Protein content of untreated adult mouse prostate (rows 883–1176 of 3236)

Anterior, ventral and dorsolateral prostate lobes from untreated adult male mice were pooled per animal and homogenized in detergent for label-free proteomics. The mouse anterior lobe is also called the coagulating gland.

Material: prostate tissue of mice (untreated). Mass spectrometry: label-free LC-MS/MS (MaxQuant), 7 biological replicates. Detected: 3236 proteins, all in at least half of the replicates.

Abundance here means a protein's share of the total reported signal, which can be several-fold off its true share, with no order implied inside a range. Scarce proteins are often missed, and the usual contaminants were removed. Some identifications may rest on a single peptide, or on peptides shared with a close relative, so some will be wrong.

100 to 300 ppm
- Cand1, Cullin-associated NEDD8-dissociated protein 1
- Creb1, Cyclic AMP-responsive element-binding protein 1
- Czib, CXXC motif containing zinc binding protein
- G6pdx, Glucose-6-phosphate 1-dehydrogenase X
- Hadh, Hydroxyacyl-coenzyme A dehydrogenase, mitochondrial
- Kdelr2, ER lumen protein-retaining receptor 2
- Lars1, Leucine--tRNA ligase, cytoplasmic
- Ndufs4, NADH dehydrogenase [ubiquinone] iron-sulfur protein 4, mitochondrial
- Nherf1, Na(+)/H(+) exchange regulatory cofactor NHE-RF1
- Nutf2, Nuclear transport factor 2
- Psmd3, 26S proteasome non-ATPase regulatory subunit 3
- Sri, Sorcin

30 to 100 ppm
- Aars1, Alanine--tRNA ligase, cytoplasmic
- Acaa1a, 3-ketoacyl-CoA thiolase A, peroxisomal
- Acadm, Medium-chain specific acyl-CoA dehydrogenase, mitochondrial
- Acadsb, Short/branched chain specific acyl-CoA dehydrogenase, mitochondrial
- Acadvl, Very long-chain specific acyl-CoA dehydrogenase, mitochondrial
- Acbd3, Golgi resident protein GCP60
- Acot1, Acyl-coenzyme A thioesterase 1
- Acot13, Acyl-coenzyme A thioesterase 13
- Acyp1, Acylphosphatase-1
- Adipoq, Adiponectin
- Ahsa1, Activator of 90 kDa heat shock protein ATPase homolog 1
- Aifm1, Apoptosis-inducing factor 1, mitochondrial
- Aimp2, Aminoacyl tRNA synthase complex-interacting multifunctional protein 2
- Ak1, Adenylate kinase isoenzyme 1
- Ak2, Adenylate kinase 2, mitochondrial
- Akr7a2, Aflatoxin B1 aldehyde reductase member 2
- Alad, Delta-aminolevulinic acid dehydratase
- Aldh18a1, Delta-1-pyrroline-5-carboxylate synthase
- Aldh1a2, Retinal dehydrogenase 2
- Aldh9a1, 4-trimethylaminobutyraldehyde dehydrogenase
- Alg5, Dolichyl-phosphate beta-glucosyltransferase
- Anpep, Aminopeptidase N
- Anxa13, Annexin A13
- Aoc3, Amine oxidase [copper-containing] 3
- Ap1g1, AP-1 complex subunit gamma-1
- Apmap, Adipocyte plasma membrane-associated protein
- Apoa2, Apolipoprotein A-II
- Apoa4, Apolipoprotein A-IV
- Apoc1, Apolipoprotein C-I
- Aqp1, Aquaporin-1
- Arfgap3, ADP-ribosylation factor GTPase-activating protein 3
- Arg2, Arginase-2, mitochondrial
- Arhgap1, Rho GTPase-activating protein 1
- Arl1, ADP-ribosylation factor-like protein 1
- Arl3, ADP-ribosylation factor-like protein 3
- Arpc1b, Actin-related protein 2/3 complex subunit 1B
- Aspn, Asporin
- Ass1, Argininosuccinate synthase
- Atl3, Atlastin-3
- Atp1b3, Sodium/potassium-transporting ATPase subunit beta-3
- Atp5if1, ATPase inhibitor, mitochondrial
- Atp6v1e1, V-type proton ATPase subunit E 1
- Atp6v1g1, V-type proton ATPase subunit G 1
- Basp1, Brain acid soluble protein 1
- Bola2, BolA-like protein 2
- Bphl, Serine hydrolase BPHL
- C5, Complement C5
- Ca3, Carbonic anhydrase 3
- Cacybp, Calcyclin-binding protein
- Capza1, F-actin-capping protein subunit alpha-1
- Casq1, Calsequestrin-1
- Cd81, CD81 antigen
- Ceacam10, Cell adhesion molecule CEACAM10
- Cend1, Cell cycle exit and neuronal differentiation protein 1
- Cenpv, Centromere protein V
- Chchd3, MICOS complex subunit Mic19
- Chmp4b, Charged multivesicular body protein 4b
- Chp1, Calcineurin B homologous protein 1
- Cldn4, Claudin-4
- Clpp, ATP-dependent Clp protease proteolytic subunit, mitochondrial
- Cltb, Clathrin light chain B
- Cma1, Chymase
- Cnbp, CCHC-type zinc finger nucleic acid binding protein
- Cnpy3, Protein canopy homolog 3
- Col1a1, Collagen alpha-1(I) chain
- Col1a2, Collagen alpha-2(I) chain
- Cops6, COP9 signalosome complex subunit 6
- Coro1b, Coronin-1B
- Coro1c, Coronin-1C
- Cotl1, Coactosin-like protein
- Cpa3, Mast cell carboxypeptidase A
- Csad, Cysteine sulfinic acid decarboxylase
- Ctnnb1, Catenin beta-1
- Ctnnd1, Catenin delta-1
- Ctsc, Dipeptidyl peptidase 1
- Dazap1, DAZ-associated protein 1
- Ddah2, Putative hydrolase DDAH2
- Ddb1, DNA damage-binding protein 1
- Ddrgk1, DDRGK domain-containing protein 1
- Ddx1, ATP-dependent RNA helicase DDX1
- Ddx17, Probable ATP-dependent RNA helicase DDX17
- Decr1, 2,4-dienoyl-CoA reductase [(3E)-enoyl-CoA-producing], mitochondrial
- Dek, Protein DEK
- Dhrs4, Dehydrogenase/reductase SDR family member 4
- Dlst, Dihydrolipoyllysine-residue succinyltransferase component of 2-oxoglutarate dehydrogenase complex, mitochondrial
- Dnaja1, DnaJ homolog subfamily A member 1
- Dnajc5, DnaJ homolog subfamily C member 5
- Dpp3, Dipeptidyl peptidase 3
- Dpt, Dermatopontin
- Dpysl3, Dihydropyrimidinase-related protein 3
- Ehd4, EH domain-containing protein 4
- Eif3a, Eukaryotic translation initiation factor 3 subunit A
- Eif3c, Eukaryotic translation initiation factor 3 subunit C
- Eif3i, Eukaryotic translation initiation factor 3 subunit I
- Eif3k, Eukaryotic translation initiation factor 3 subunit K
- Eif4a2, Eukaryotic initiation factor 4A-II
- Eif4e, Eukaryotic translation initiation factor 4E
- Fam136a, Protein FAM136A
- Fasn, Fatty acid synthase
- Fermt2, Fermitin family homolog 2
- Fis1, Mitochondrial fission 1 protein
- Flnb, Filamin-B
- Flnc, Filamin-C
- Flot1, Flotillin-1
- Fuca1, Tissue alpha-L-fucosidase
- Fus, RNA-binding protein FUS
- Gclm, Glutamate--cysteine ligase regulatory subunit
- Glg1, Golgi apparatus protein 1
- Gmfb, Glia maturation factor beta
- Gnao1, Guanine nucleotide-binding protein G(o) subunit alpha
- Gnaq, Guanine nucleotide-binding protein G(q) subunit alpha
- Gnas, Guanine nucleotide-binding protein G(s) subunit alpha isoforms short
- Gnb2, Guanine nucleotide-binding protein G(I)/G(S)/G(T) subunit beta-2
- Gpt2, Alanine aminotransferase 2
- Gspt1, Eukaryotic peptide chain release factor GTP-binding subunit ERF3A
- Gsr, Glutathione reductase, mitochondrial
- Gss, Glutathione synthetase
- Gsta1, Glutathione S-transferase A1
- Gstm5, Glutathione S-transferase Mu 5
- Gstt1, Glutathione S-transferase theta-1
- Gusb, Beta-glucuronidase
- H1-1, Histone H1.1
- H2-D1, H-2 class I histocompatibility antigen, D-B alpha chain
- Hacd2, Very-long-chain (3R)-3-hydroxyacyl-CoA dehydratase 2
- Hars1, Histidine--tRNA ligase, cytoplasmic
- Hibadh, 3-hydroxyisobutyrate dehydrogenase, mitochondrial
- Hint2, Adenosine 5'-monophosphoramidase HINT2
- Hk1, Hexokinase-1
- Hmgb2, High mobility group protein B2
- Hmgcl, Hydroxymethylglutaryl-CoA lyase, mitochondrial
- Hnrnpul2, Heterogeneous nuclear ribonucleoprotein U-like protein 2
- Hpcal1, Hippocalcin-like protein 1
- Hspb6, Heat shock protein beta-6
- Iars1, Isoleucine--tRNA ligase, cytoplasmic
- Iqgap1, Ras GTPase-activating-like protein IQGAP1
- Isoc1, Isochorismatase domain-containing protein 1
- Ist1, IST1 homolog
- Itpa, Inosine triphosphate pyrophosphatase
- Jagn1, Protein jagunal homolog 1
- Katnal2, Katanin p60 ATPase-containing subunit A-like 2
- Khdrbs1, KH domain-containing, RNA-binding, signal transduction-associated protein 1
- Kpnb1, Importin subunit beta-1
- Kyat1, Kynurenine--oxoglutarate transaminase 1
- Lamb2, Laminin subunit beta-2
- Lamc1, Laminin subunit gamma-1
- Lamp2, Lysosome-associated membrane glycoprotein 2
- Lima1, LIM domain and actin-binding protein 1
- Lims1, LIM and senescent cell antigen-like-containing domain protein 1
- Lmnb2, Lamin-B2
- Lmod1, Leiomodin-1
- Lpp, Lipoma-preferred partner homolog
- Lsm3, U6 snRNA-associated Sm-like protein LSm3
- Lypla2, Acyl-protein thioesterase 2
- Macrod1, ADP-ribose glycohydrolase MACROD1
- Mapk1, Mitogen-activated protein kinase 1
- Mapre1, Microtubule-associated protein RP/EB family member 1
- Mb, Myoglobin
- Mbp, Myelin basic protein
- Mccc2, Methylcrotonoyl-CoA carboxylase beta chain, mitochondrial
- Mcts1, Malignant T-cell-amplified sequence 1
- Mecp2, Methyl-CpG-binding protein 2
- Mettl26, Methyltransferase-like 26
- Mfsd10, Major facilitator superfamily domain-containing protein 10
- Mgst1, Microsomal glutathione S-transferase 1
- Mri1, Methylthioribose-1-phosphate isomerase
- Mt1, Metallothionein-1
- Mtap, S-methyl-5'-thioadenosine phosphorylase
- Mtch2, Mitochondrial carrier homolog 2
- Mvp, Major vault protein
- Myh14, Myosin-14
- Ndufa10, NADH dehydrogenase [ubiquinone] 1 alpha subcomplex subunit 10, mitochondrial
- Ndufa13, NADH dehydrogenase [ubiquinone] 1 alpha subcomplex subunit 13
- Ndufa6, NADH dehydrogenase [ubiquinone] 1 alpha subcomplex subunit 6
- Ndufa8, NADH dehydrogenase [ubiquinone] 1 alpha subcomplex subunit 8
- Ndufb11, NADH dehydrogenase [ubiquinone] 1 beta subcomplex subunit 11, mitochondrial
- Ndufb5, NADH dehydrogenase [ubiquinone] 1 beta subcomplex subunit 5, mitochondrial
- Ndufs3, NADH dehydrogenase [ubiquinone] iron-sulfur protein 3, mitochondrial
- Ndufv2, NADH dehydrogenase [ubiquinone] flavoprotein 2, mitochondrial
- Nid1, Nidogen-1
- Nmt1, Glycylpeptide N-tetradecanoyltransferase 1
- Nop56, Nucleolar protein 56
- Nudc, Nuclear migration protein nudC
- Nudt21, Cleavage and polyadenylation specificity factor subunit 5
- Ola1, Obg-like ATPase 1
- Ostf1, Osteoclast-stimulating factor 1
- Otub1, Ubiquitin thioesterase OTUB1
- Oxct1, Succinyl-CoA:3-ketoacid coenzyme A transferase 1, mitochondrial
- Pacsin2, Protein kinase C and casein kinase substrate in neurons protein 2
- Paics, Bifunctional phosphoribosylaminoimidazole carboxylase/phosphoribosylaminoimidazole succinocarboxamide synthetase
- Pcmt1, Protein-L-isoaspartate(D-aspartate) O-methyltransferase
- Pcp4l1, Purkinje cell protein 4-like protein 1
- Pdap1, 28 kDa heat- and acid-stable phosphoprotein
- Pdcd6, Programmed cell death protein 6
- Pdlim4, PDZ and LIM domain protein 4
- Pdxdc1, Pyridoxal-dependent decarboxylase domain-containing protein 1
- Pgap2, Acyltransferase PGAP2
- Plac8, Placenta-specific gene 8 protein
- Plet1, Placenta-expressed transcript 1 protein
- Plp2, Proteolipid protein 2
- Pls3, Plastin-3
- Pnp, Purine nucleoside phosphorylase
- Por, NADPH--cytochrome P450 reductase
- Ppp2cb, Serine/threonine-protein phosphatase 2A catalytic subunit beta isoform
- Ppp3ca, Protein phosphatase 3 catalytic subunit alpha
- Preb, Guanine nucleotide-exchange factor SEC12
- Prkacb, cAMP-dependent protein kinase catalytic subunit beta
- Prkar1a, cAMP-dependent protein kinase type I-alpha regulatory subunit
- Prkar2a, cAMP-dependent protein kinase type II-alpha regulatory subunit
- Prmt1, Protein arginine N-methyltransferase 1
- Prom2, Prominin-2
- Prph, Peripherin
- Psmc4, 26S proteasome regulatory subunit 6B
- Psmd1, 26S proteasome non-ATPase regulatory subunit 1
- Psmd14, 26S proteasome non-ATPase regulatory subunit 14
- Psmd2, 26S proteasome non-ATPase regulatory subunit 2
- Psmd5, 26S proteasome non-ATPase regulatory subunit 5
- Psmd6, 26S proteasome non-ATPase regulatory subunit 6
- Psmd7, 26S proteasome non-ATPase regulatory subunit 7
- Psmd8, 26S proteasome non-ATPase regulatory subunit 8
- Ptgs1, Prostaglandin G/H synthase 1
- Pvalb, Parvalbumin alpha
- Pycr3, Pyrroline-5-carboxylate reductase 3
- Rab3d, Ras-related protein Rab-3D
- Rab5c, Ras-related protein Rab-5C
- Rab8a, Ras-related protein Rab-8A
- Rabac1, Prenylated Rab acceptor protein 1
- Rap1b, Ras-related protein Rap-1b
- Rbmxl1, RNA binding motif protein, X-linked-like-1
- Rnase4, Ribonuclease 4
- Rnpep, Aminopeptidase B
- Rpl39, Large ribosomal subunit protein eL39
- Samhd1, Deoxynucleoside triphosphate triphosphohydrolase SAMHD1
- Scamp1, Secretory carrier-associated membrane protein 1
- Scfd1, Sec1 family domain-containing protein 1
- Scp2, Sterol carrier protein 2
- Septin2, Septin-2
- Serpinc1, Antithrombin-III
- Serpinh1, Serpin H1
- Setx, Probable helicase senataxin
- Sfxn1, Sideroflexin-1
- Sfxn3, Sideroflexin-3
- Shmt2, Serine hydroxymethyltransferase, mitochondrial
- Slc25a1, Tricarboxylate transport protein, mitochondrial
- Slc25a12, Electrogenic aspartate/glutamate antiporter SLC25A12, mitochondrial
- Slc39a7, Zinc transporter SLC39A7
- Snrpa1, U2 small nuclear ribonucleoprotein A'
- Snrpb, Small nuclear ribonucleoprotein-associated protein B
- Snrpg, Small nuclear ribonucleoprotein G
- Snx2, Sorting nexin-2
- Snx6, Sorting nexin-6
- Sorbs2, Sorbin and SH3 domain-containing protein 2
- Sqor, Sulfide:quinone oxidoreductase, mitochondrial
- Srpra, Signal recognition particle receptor subunit alpha
- Srsf5, Serine/arginine-rich splicing factor 5
- Strap, Serine-threonine kinase receptor-associated protein
- Sypl1, Synaptophysin-like protein 1
- Tbl2, Transducin beta-like protein 2
- Tes, Testin
- Thy1, Thy-1 membrane glycoprotein
- Tmod3, Tropomodulin-3
- Tmpo, Lamina-associated polypeptide 2, isoforms beta/delta/epsilon/gamma
- Tnnt3, Troponin T, fast skeletal muscle
- Tomm40, Mitochondrial import receptor subunit TOM40 homolog
- Tpp1, Tripeptidyl-peptidase 1
- Tppp3, Tubulin polymerization-promoting protein family member 3
- Tram1, Translocating chain-associated membrane protein 1
- Trim28, Transcription intermediary factor 1-beta
- Tsn, Translin
- Tspan8, Tetraspanin-8
- Tuba1a, Tubulin alpha-1A chain
- Tubb2a, Tubulin beta-2A chain
- U2af2, Splicing factor U2AF 65 kDa subunit
- Ubl5, Ubiquitin-like protein 5
- Ubqln2, Ubiquilin-2
- Uchl3, Ubiquitin carboxyl-terminal hydrolase isozyme L3
- Ufsp2, Ufm1-specific protease 2
- Usp14, Ubiquitin carboxyl-terminal hydrolase 14
- Vps29, Vacuolar protein sorting-associated protein 29
- Vps35, Vacuolar protein sorting-associated protein 35
- Wbp2, WW domain-binding protein 2
- Ybx1, Y-box-binding protein 1
- Ykt6, Synaptobrevin homolog YKT6